## NDUFAF3 – NADH dehydrogenase [ubiquinone] 1 alpha subcomplex assembly factor 3 in Bos taurus

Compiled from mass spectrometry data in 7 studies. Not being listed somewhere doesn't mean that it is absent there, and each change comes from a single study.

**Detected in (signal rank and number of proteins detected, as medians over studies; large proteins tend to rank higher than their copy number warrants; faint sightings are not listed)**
• embryo | rank 1000 of 1700 (1 study)
• 8-12 cell embryo | rank 1000 of 1600 (1 study)
• 4-6 cell embryo | rank 1100 of 1600 (1 study)
• sperm | rank 1500 of 2500 (1 study)
• myoblasts | rank 2200 of 4800 (1 study)
• blastocyst | rank 1600 of 2300 (1 study)
• kidney | rank 3500 of 5200 (1 study)

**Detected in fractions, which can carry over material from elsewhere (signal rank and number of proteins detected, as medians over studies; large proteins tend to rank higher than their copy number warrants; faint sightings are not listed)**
• heart, mitochondria | rank 360 of 3500 (1 study)